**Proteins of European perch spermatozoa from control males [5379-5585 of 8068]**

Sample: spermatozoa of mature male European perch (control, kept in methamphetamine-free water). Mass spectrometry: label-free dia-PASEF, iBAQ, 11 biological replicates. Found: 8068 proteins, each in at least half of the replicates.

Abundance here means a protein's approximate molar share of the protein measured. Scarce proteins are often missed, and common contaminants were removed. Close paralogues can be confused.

- EPR50_G00162480 (Nuclear factor 1)  3.1 ppm, found in 7 of 11
- PFLUV_G00031400 (Uncharacterized protein)  3.1 ppm
- EPR50_G00021810 (Sodium/calcium exchanger membrane region domain-containing protein)  3.1 ppm, found in 6 of 11
- PFLUV_G00148790 (Poly [ADP-ribose] polymerase)  3.1 ppm, found in 10 of 11
- PFLUV_G00050480 (Neurofascin)  3.1 ppm, found in 9 of 11
- PFLUV_G00133500 (SAB domain-containing protein)  3.1 ppm, found in 8 of 11
- PFLUV_G00181120 (Zinc phosphodiesterase ELAC protein 2)  3.1 ppm, found in 9 of 11
- PFLUV_G00092340 (Alpha-2-macroglobulin bait region domain-containing protein)  3.1 ppm, found in 9 of 11
- PFLUV_G00256350 (Phosphoinositide phospholipase C)  3.1 ppm, found in 8 of 11
- PFLUV_G00079180 (Centrosomal protein of 76 kDa)  3.1 ppm, found in 7 of 11
- EPR50_G00214990 (ubiquitinyl hydrolase 1)  3.1 ppm, found in 10 of 11
- PFLUV_G00202940 (E3 ubiquitin-protein ligase HERC1)  3.1 ppm
- PFLUV_G00148640 (BTB domain-containing protein)  3.1 ppm, found in 8 of 11
- EPR50_G00084860 (SH3 domain-containing protein)  3.1 ppm, found in 10 of 11
- EPR50_G00196240 (AIG1-type G domain-containing protein)  3.1 ppm, found in 10 of 11
- PFLUV_G00034960 (UDP-glucuronosyltransferase)  3.1 ppm, found in 6 of 11
- EPR50_G00115300 (DH domain-containing protein)  3.1 ppm
- PFLUV_G00159390 (Uncharacterized protein)  3.1 ppm, found in 7 of 11
- PFLUV_G00218870 (C2H2-type domain-containing protein)  3.1 ppm, found in 8 of 11
- PFLUV_G00020800 (A-kinase anchor 110kDa C-terminal domain-containing protein)  3.1 ppm
- SUCLG2 (Succinate--CoA ligase)  3.1 ppm, found in 9 of 11
- PFLUV_G00175160 (Histone chaperone domain-containing protein)  3.1 ppm, found in 10 of 11
- EPR50_G00073230 (Testis specific protein Y-linked)  3.1 ppm, found in 6 of 11
- PFLUV_G00066340 (LEM domain-containing protein)  3.1 ppm, found in 9 of 11
- PFLUV_G00211790 (Phospholipase B1, membrane-associated)  3.1 ppm, found in 7 of 11
- EPR50_G00146940 (Protein phosphatase 1 regulatory subunit 36)  3.1 ppm, found in 8 of 11
- EPR50_G00018680 (USP domain-containing protein)  3.1 ppm, found in 8 of 11
- EPR50_G00032800 (Ribonucleoside-diphosphate reductase subunit M2)  3.1 ppm, found in 7 of 11
- EPR50_G00020100 (Caskin-1-like)  3.1 ppm, found in 9 of 11
- PFLUV_G00117440 (AF4/FMR2 C-terminal homology domain-containing protein)  3.1 ppm, found in 7 of 11
- PFLUV_G00230800 (Kinesin-like protein)  3.1 ppm, found in 7 of 11
- PFLUV_G00228770 (Eukaryotic translation initiation factor 5)  3.1 ppm, found in 6 of 11
- EPR50_G00019600 (Huntingtin)  3.1 ppm
- PFLUV_G00271110 (Rho-GAP domain-containing protein)  3.1 ppm, found in 10 of 11
- EPR50_G00067440 (AAA+ ATPase domain-containing protein)  3.1 ppm
- PFLUV_G00270090 (Mitochondrial ribosomal protein S9)  3.1 ppm, found in 7 of 11
- PFLUV_G00209310 (CxC3 like cysteine cluster domain-containing protein)  3.1 ppm, found in 6 of 11
- PFLUV_G00152050 (SH3 domain-binding protein 5)  3.1 ppm, found in 8 of 11
- PFLUV_G00092990 (NACHT-associated domain-containing protein)  3.1 ppm, found in 9 of 11
- EPR50_G00147130 (Helicase SKI2W)  3.1 ppm
- PFLUV_G00204670 (Phosphodiesterase)  3.1 ppm, found in 8 of 11
- EPR50_G00113480 (Enhancer of polycomb homolog)  3.1 ppm, found in 10 of 11
- EPR50_G00005350 (Genetic suppressor element-like domain-containing protein)  3.1 ppm, found in 9 of 11
- PFLUV_G00195690 (Peptidase metallopeptidase domain-containing protein)  3.1 ppm, found in 7 of 11
- EPR50_G00114040 (Rubicon Homology domain-containing protein)  3.1 ppm, found in 8 of 11
- PFLUV_G00004660 (Glutamate receptor)  3.1 ppm, found in 10 of 11
- PFLUV_G00078750 (IF rod domain-containing protein)  3.1 ppm, found in 10 of 11
- EPR50_G00236880 (alpha-1,6-mannosyl-glycoprotein 6-beta-N-acetylglucosaminyltransferase)  3.1 ppm, found in 7 of 11
- PFLUV_G00112090 (BZIP domain-containing protein)  3.1 ppm, found in 6 of 11
- EPR50_G00162430 (DUF4795 domain-containing protein)  3.1 ppm, found in 6 of 11
- PFLUV_G00108250 (Exonuclease domain-containing protein)  3.1 ppm, found in 9 of 11
- EPR50_G00206880 (Cationic amino acid transporter C-terminal domain-containing protein)  3.1 ppm, found in 6 of 11
- PFLUV_G00149450 (Coenzyme Q-binding protein COQ10 homolog B, mitochondrial)  3.1 ppm, found in 6 of 11
- EPR50_G00169870 (MIF4G domain-containing protein)  3.1 ppm, found in 9 of 11
- EPR50_G00100660 (Uncharacterized protein)  3.1 ppm, found in 6 of 11
- PFLUV_G00013720 (Platelet-derived growth factor (PDGF) family profile domain-containing protein)  3.1 ppm, found in 7 of 11
- PFLUV_G00011870 (DRBM domain-containing protein)  3.1 ppm, found in 8 of 11
- PFLUV_G00241760 (Metastasis-associated protein MTA3)  3.1 ppm
- EPR50_G00019760 (ODAD1 central coiled coil region domain-containing protein)  3.1 ppm, found in 8 of 11
- EPR50_G00004030 (RRM domain-containing protein)  3.1 ppm, found in 7 of 11
- PFLUV_G00010650 (Coronin)  3.1 ppm, found in 7 of 11
- PFLUV_G00050540 (SCA7 domain-containing protein)  3.1 ppm
- PFLUV_G00099350 (Enhancer of mRNA-decapping protein 3)  3.1 ppm, found in 6 of 11
- EPR50_G00091770 (G2 and S phase-expressed protein 1 N-terminal domain-containing protein)  3.1 ppm, found in 7 of 11
- EPR50_G00210990 (Transporter associated with antigen processing, subunit type t, teleost specific)  3.1 ppm, found in 7 of 11
- PFLUV_G00023620 (Receptor ligand binding region domain-containing protein)  3.1 ppm, found in 6 of 11
- PFLUV_G00255220 (Methionine synthase reductase)  3.1 ppm
- PFLUV_G00212500 (Transcriptional activator Myb)  3.1 ppm, found in 6 of 11
- PFLUV_G00262940 (SAM domain-containing protein)  3.1 ppm, found in 10 of 11
- EPR50_G00067210 (TNFR-Cys domain-containing protein)  3.1 ppm, found in 6 of 11
- PFLUV_G00098640 (Glycoside hydrolase family 65 central catalytic domain-containing protein)  3.1 ppm
- EPR50_G00090120 (Armadillo repeat-containing domain-containing protein)  3.1 ppm, found in 6 of 11
- PFLUV_G00134990 (Coiled-coil domain-containing protein 13)  3.1 ppm, found in 8 of 11
- EPR50_G00115070 (Ig-like domain-containing protein)  3.1 ppm, found in 8 of 11
- PFLUV_G00001270 (Kinesin motor domain-containing protein)  3.1 ppm
- PFLUV_G00180290 (Cyclic nucleotide-binding domain-containing protein)  3.1 ppm
- EPR50_G00058270 (B box-type domain-containing protein)  3.1 ppm, found in 8 of 11
- PFLUV_G00084430 (Sodium/potassium-transporting ATPase subunit alpha)  3.1 ppm, found in 9 of 11
- PFLUV_G00151940 (SET domain-containing protein)  3.1 ppm, found in 9 of 11
- EPR50_G00218130 (RH1 domain-containing protein)  3.1 ppm, found in 10 of 11
- EPR50_G00170670 (Centrosomin N-terminal motif 1 domain-containing protein)  3.1 ppm, found in 10 of 11
- EPR50_G00080630 (Par-6 partitioning defective 6 homolog beta (C. elegans))  3.1 ppm, found in 6 of 11
- EPR50_G00101900 (Glypican-5-like)  3.1 ppm, found in 6 of 11
- PFLUV_G00217340 (Ubiquitin-like protease family profile domain-containing protein)  3.1 ppm, found in 9 of 11
- PFLUV_G00250470 (Kinesin-like protein)  3.1 ppm, found in 9 of 11
- EPR50_G00000010 (SH3 domain-containing protein)  3.1 ppm, found in 8 of 11
- EPR50_G00013370 (SOCS box domain-containing protein)  3.1 ppm, found in 6 of 11
- EPR50_G00047040 (Disintegrin and metalloproteinase domain-containing protein 28)  3.1 ppm, found in 6 of 11
- PFLUV_G00152960 (Importin subunit alpha)  3.1 ppm, found in 7 of 11
- PFLUV_G00182630 (Bcl-2-like protein 12)  3.1 ppm, found in 7 of 11
- PFLUV_G00019220 (ABC1 atypical kinase-like domain-containing protein)  3.1 ppm, found in 9 of 11
- EPR50_G00155510 (Glutamate receptor)  3.1 ppm, found in 9 of 11
- EPR50_G00137390 (PH domain-containing protein)  3.1 ppm, found in 10 of 11
- EPR50_G00186060 (Bromo domain-containing protein)  3.1 ppm
- EPR50_G00066010 (Tenascin)  3.1 ppm, found in 8 of 11
- PFLUV_G00138660 (Ig-like domain-containing protein)  3.1 ppm, found in 7 of 11
- EPR50_G00229830 (Diacylglycerol kinase)  3.1 ppm, found in 8 of 11
- PFLUV_G00171150 (B30.2/SPRY domain-containing protein)  3 ppm, found in 7 of 11
- PFLUV_G00036930 (Uncharacterized protein)  3 ppm
- PFLUV_G00114060 (Cadherin domain-containing protein)  3 ppm, found in 9 of 11
- PFLUV_G00170760 (LRRCT domain-containing protein)  3 ppm, found in 8 of 11
- EPR50_G00091490 (Alpha-1,3-mannosyl-glycoprotein 4-beta-N-acetylglucosaminyltransferase C)  3 ppm, found in 7 of 11
- PFLUV_G00071590 (SWI/SNF-related matrix-associated actin-dependent regulator of chromatin subfamily A containing DEAD/H box 1)  3 ppm, found in 9 of 11
- EPR50_G00098890 (DZF domain-containing protein)  3 ppm, found in 10 of 11
- EPR50_G00057020 (CXXC-type domain-containing protein)  3 ppm, found in 9 of 11
- PFLUV_G00091540 (Thyroglobulin)  3 ppm, found in 7 of 11
- PFLUV_G00090880 (RING-type domain-containing protein)  3 ppm, found in 10 of 11
- PFLUV_G00173860 (RING-type domain-containing protein)  3 ppm, found in 9 of 11
- PFLUV_G00259330 (C2H2-type domain-containing protein)  3 ppm, found in 9 of 11
- EPR50_G00071630 (Ig-like domain-containing protein)  3 ppm, found in 6 of 11
- EPR50_G00063280 (Polyhomeotic-like protein 1)  3 ppm, found in 8 of 11
- EPR50_G00017150 (Ligand-dependent nuclear receptor corepressor-like protein)  3 ppm, found in 9 of 11
- PFLUV_G00041070 (Neuroendocrine convertase 1)  3 ppm, found in 10 of 11
- PFLUV_G00143830 (PX domain-containing protein)  3 ppm, found in 7 of 11
- PFLUV_G00164950 (Collagen alpha-1(XXV) chain)  3 ppm, found in 7 of 11
- EPR50_G00136560 (PDZ domain-containing protein)  3 ppm, found in 9 of 11
- EPR50_G00038490 (Potassium voltage-gated channel subfamily B member 1)  3 ppm, found in 10 of 11
- PFLUV_G00268120 (Heat shock 70 kDa protein 14)  3 ppm, found in 8 of 11
- PFLUV_G00036960 (Golgin subfamily B member 1-like)  3 ppm
- EPR50_G00012180 (Platelet-derived growth factor (PDGF) family profile domain-containing protein)  3 ppm, found in 9 of 11
- PFLUV_G00082070 (adenylate cyclase)  3 ppm, found in 8 of 11
- EPR50_G00173980 (polynucleotide adenylyltransferase)  3 ppm, found in 9 of 11
- PFLUV_G00269100 (Transcriptional regulating factor 1)  3 ppm, found in 7 of 11
- PFLUV_G00208350 (BTB domain-containing protein)  3 ppm, found in 7 of 11
- EPR50_G00188310 (NHS-like protein 1)  3 ppm, found in 10 of 11
- EPR50_G00193170 (SERRATE/Ars2 N-terminal domain-containing protein)  3 ppm, found in 9 of 11
- EPR50_G00115660 (Mediator of RNA polymerase II transcription subunit 14)  3 ppm, found in 9 of 11
- EPR50_G00009800 (EMI domain-containing protein)  3 ppm, found in 10 of 11
- PFLUV_G00090090 (Sema domain-containing protein)  3 ppm, found in 10 of 11
- PFLUV_G00170750 (Kinesin motor domain-containing protein)  3 ppm, found in 9 of 11
- PFLUV_G00092580 (Laminin subunit beta-1-like)  3 ppm, found in 9 of 11
- EPR50_G00136710 (Insulin receptor substrate 1)  3 ppm, found in 8 of 11
- PFLUV_G00213510 (Bucky ball)  3 ppm, found in 7 of 11
- EPR50_G00143850 (PWWP domain-containing protein)  3 ppm, found in 9 of 11
- PFLUV_G00253890 (Rho GTPase-activating protein 29)  3 ppm, found in 9 of 11
- PFLUV_G00237920 (Mitogen-activated protein kinase binding protein 1)  3 ppm
- PFLUV_G00083210 (Rab-GAP TBC domain-containing protein)  3 ppm, found in 6 of 11
- PFLUV_G00195200 (FYVE-type domain-containing protein)  3 ppm, found in 10 of 11
- PFLUV_G00081530 (Sulfotransferase)  3 ppm, found in 6 of 11
- EPR50_G00066670 (C2H2-type domain-containing protein)  3 ppm
- EPR50_G00022600 (Roundabout homolog 2)  3 ppm, found in 9 of 11
- EPR50_G00171600 (WH2 domain-containing protein)  3 ppm, found in 7 of 11
- EPR50_G00167630 (Poly [ADP-ribose] polymerase)  3 ppm, found in 10 of 11
- EPR50_G00159460 (Dynein axonemal assembly factor 8)  3 ppm, found in 10 of 11
- PFLUV_G00003360 (Ion transport domain-containing protein)  3 ppm
- EPR50_G00199990 (Reticulon)  3 ppm, found in 6 of 11
- PFLUV_G00102870 (Peptidase S8/S53 domain-containing protein)  3 ppm, found in 7 of 11
- PFLUV_G00007540 (alpha-1,6-mannosyl-glycoprotein 6-beta-N-acetylglucosaminyltransferase)  3 ppm, found in 9 of 11
- PFLUV_G00208270 (5-nucleotidase domain-containing protein 1)  3 ppm, found in 7 of 11
- PFLUV_G00196320 (Roundabout)  3 ppm, found in 9 of 11
- PFLUV_G00033890 (Centromere protein F)  3 ppm
- EPR50_G00019160 (Winged helix Storkhead-box1 domain-containing protein)  3 ppm, found in 10 of 11
- EPR50_G00224050 (Nuclear receptor coactivator 2)  3 ppm, found in 8 of 11
- EPR50_G00038460 (SLIT-ROBO Rho GTPase-activating protein 3)  3 ppm, found in 9 of 11
- PFLUV_G00240440 (RNA helicase)  3 ppm, found in 10 of 11
- PFLUV_G00256600 (Sulfotransferase)  3 ppm, found in 7 of 11
- EPR50_G00000480 (Cadherin domain-containing protein)  3 ppm, found in 8 of 11
- EPR50_G00171090 (Fibrillar collagen NC1 domain-containing protein)  3 ppm, found in 8 of 11
- PFLUV_G00194500 (Estrogen-related receptor alpha)  3 ppm, found in 6 of 11
- EPR50_G00094190 (PDZ domain-containing protein)  3 ppm, found in 7 of 11
- PFLUV_G00061460 (Nephrocystin-4)  3 ppm, found in 8 of 11
- EPR50_G00111540 (DUF4592 domain-containing protein)  3 ppm, found in 10 of 11
- PFLUV_G00176410 (Decapping nuclease)  3 ppm, found in 7 of 11
- PFLUV_G00238080 (ARID domain-containing protein)  3 ppm, found in 7 of 11
- PFLUV_G00109700 (Tubulin polyglutamylase TTLL7)  3 ppm, found in 6 of 11
- PFLUV_G00138640 (dual-specificity kinase)  3 ppm, found in 7 of 11
- EPR50_G00195050 (Rho-GAP domain-containing protein)  3 ppm, found in 9 of 11
- PFLUV_G00059340 (non-specific serine/threonine protein kinase)  3 ppm, found in 9 of 11
- EPR50_G00022130 (C2H2-type domain-containing protein)  3 ppm, found in 8 of 11
- PFLUV_G00010390 (Lipoxygenase domain-containing protein)  3 ppm, found in 10 of 11
- EPR50_G00194640 (Collagen IV NC1 domain-containing protein)  3 ppm
- PFLUV_G00044520 (SH3 domain-containing protein)  3 ppm, found in 7 of 11
- EPR50_G00237530 (Ig-like domain-containing protein)  3 ppm, found in 6 of 11
- PFLUV_G00086380 (FCS-type domain-containing protein)  3 ppm, found in 8 of 11
- PFLUV_G00178110 (DSN1 component of MIS12 kinetochore complex)  3 ppm, found in 6 of 11
- PFLUV_G00121130 (LIM zinc-binding domain-containing protein)  3 ppm
- PFLUV_G00158750 (F-box domain-containing protein)  3 ppm, found in 7 of 11
- PFLUV_G00236430 (Tyrosine-protein kinase receptor)  3 ppm, found in 9 of 11
- PFLUV_G00121000 (Gap junction protein)  3 ppm, found in 7 of 11
- PFLUV_G00203980 (Protein phosphatase 1 regulatory subunit 26 N-terminal domain-containing protein)  3 ppm, found in 9 of 11
- EPR50_G00220420 (Junctional cadherin 5 associated a)  3 ppm
- PFLUV_G00229910 (Pecanex-like protein)  3 ppm
- PFLUV_G00126850 (Major facilitator superfamily (MFS) profile domain-containing protein)  3 ppm, found in 6 of 11
- PFLUV_G00184390 (IF rod domain-containing protein)  3 ppm, found in 10 of 11
- EPR50_G00166440 (Phospholipid-transporting ATPase)  3 ppm, found in 8 of 11
- PFLUV_G00180490 (BTB domain-containing protein)  3 ppm, found in 10 of 11
- PFLUV_G00174280 (RING-type E3 ubiquitin transferase)  3 ppm, found in 10 of 11
- PFLUV_G00272540 (Large ribosomal subunit protein eL31)  3 ppm
- PFLUV_G00096910 (Protein piccolo-like)  3 ppm
- PFLUV_G00005020 (IF rod domain-containing protein)  3 ppm, found in 7 of 11
- PFLUV_G00276970 (Runt-related transcription factor)  3 ppm, found in 6 of 11
- EPR50_G00227840 (Dynein heavy chain 5, axonemal-like)  3 ppm
- PFLUV_G00091120 (VWFA domain-containing protein)  3 ppm
- PFLUV_G00054180 (non-specific serine/threonine protein kinase)  3 ppm, found in 10 of 11
- EPR50_G00165870 (RING-type domain-containing protein)  3 ppm, found in 8 of 11
- PFLUV_G00070500 (GAR domain-containing protein)  3 ppm, found in 9 of 11
- PFLUV_G00017540 (Polypeptide N-acetylgalactosaminyltransferase)  3 ppm, found in 7 of 11
- PFLUV_G00209430 (Integrase catalytic domain-containing protein)  3 ppm, found in 8 of 11
- PFLUV_G00114390 (BAT2 N-terminal domain-containing protein)  3 ppm, found in 10 of 11
- EPR50_G00010380 (microtubule-severing ATPase)  3 ppm, found in 10 of 11
- PFLUV_G00097640 (Alpha-protein kinase 3)  3 ppm, found in 9 of 11
- PFLUV_G00017860 (PPM-type phosphatase domain-containing protein)  3 ppm, found in 7 of 11
- EPR50_G00038910 (Myosin motor domain-containing protein)  3 ppm, found in 9 of 11
- EPR50_G00074630 (Sema domain-containing protein)  2.9 ppm, found in 10 of 11
- EPR50_G00226250 (Protein kinase domain-containing protein)  2.9 ppm, found in 10 of 11
- PFLUV_G00243860 (Kinesin-like protein)  2.9 ppm, found in 10 of 11
- PFLUV_G00115540 (Protein kibra)  2.9 ppm, found in 10 of 11